## Guanine nucleotide-binding protein G(i) subunit alpha-2 (GNAI2) in Sus scrofa [Q06AS6]

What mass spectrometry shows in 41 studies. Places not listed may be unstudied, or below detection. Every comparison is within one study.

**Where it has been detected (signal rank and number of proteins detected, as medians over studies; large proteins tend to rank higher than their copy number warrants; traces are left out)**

* caudate nucleus	#73 of 5100 (1 study)
* cerebral cortex	#87 of 4600 (1 study)
* pituitary gland	#190 of 6400 (1 study)
* airway leukocytes	#130 of 2400 (1 study)
* lung	#180 of 4200 (2 studies, 110 to 240)
* anterior pituitary cells	#280 of 6400 (1 study)
* glomerulus	#130 of 1400 (1 study)
* peripheral blood mononuclear cells	#190 of 2800 (1 study)
* lung upper lobe	#210 of 2900 (1 study)
* lung lower lobe	#230 of 3200 (1 study)
* artery	#220 of 2100 (1 study)
* pancreatic ductal organoids	#490 of 8300 (1 study)
* proximal colon	#410 of 3500 (1 study)
* pancreas	#570 of 6500 (2 studies, 260 to 880)
* right atrium	#510 of 5200 (1 study)
* lung	#480 of 4600 (1 study)
* left atrium	#520 of 5200 (1 study)
* cecum	#460 of 3500 (1 study)
* breast	#370 of 2200 (1 study)
* longissimus dorsi muscle	#620 of 5100 (1 study)
* heart	#420 of 2400 (1 study)
* granulosa cells	#540 of 3700 (2 studies, 460 to 610)
* small intestine submucosa	#330 of 1300 (1 study)
* endometrium	#660 of 5100 (1 study)
* bladder urothelium	#230 of 490 (1 study)
* right ventricle	#760 of 5000 (1 study)
* jejunum	#400 of 1300 (1 study)
* jejunum (Sus scrofa domesticus with Porcine epidemic diarrhea virus)	#400 of 1300 (1 study)
* IPEC-J2 cells	#560 of 2000 (1 study)
* heart left ventricle	#610 of 2400 (2 studies, 580 to 640)
* IPEC-J2 cells (Sus scrofa with Salmonella enterica)	#590 of 2100 (1 study)
* left ventricle	#950 of 5000 (1 study)
* kidney	#840 of 3300 (1 study)
* vocal fold	#580 of 1600 (1 study)
* articular cartilage	#340 of 520 (1 study)
* heart	#560 of 1400 (1 study)
* blood plasma	#510 of 1000 (1 study)
* jejunum	#1000 of 3500 (1 study)
* skeletal muscle	#1000 of 3000 (1 study)
* sperm	#890 of 1800 (1 study)
* liver	#1500 of 3700 (2 studies, 880 to 2100)
* distal colon	#1400 of 3200 (1 study)
* stomach pylorus	#1600 of 3000 (1 study)
* duodenum	#1900 of 3500 (1 study)

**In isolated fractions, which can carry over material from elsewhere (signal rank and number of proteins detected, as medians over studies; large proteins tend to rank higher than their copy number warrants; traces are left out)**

* gastric parietal cells, tubulovesicles	#32 of 2400 (1 study)
* gastric parietal cells, stimulation-associated vesicles	#43 of 2400 (1 study)
* oviductal fluid, extracellular vesicles	#44 of 180 (1 study)
* seminal plasma, extracellular vesicles	#140 of 1500 (4 studies, 60 to 260)
* artery, decellularized extracellular matrix	#190 of 2400 (1 study)
* breast, decellularized extracellular matrix	#360 of 1300 (1 study)

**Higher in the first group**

* 360 days vs 60 days of age [backfat of Ningxiang barrow pigs]: 1.3-fold (n=3)

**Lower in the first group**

* 6 months vs 0 months old, large-body Lijiang pigs [longissimus dorsi muscle of large-body Lijiang pigs]: 2.3-fold (n=3)
* 6 months vs 0 months old, small-body Lijiang pigs [longissimus dorsi muscle of small-body Lijiang pigs]: 1.9-fold (n=3)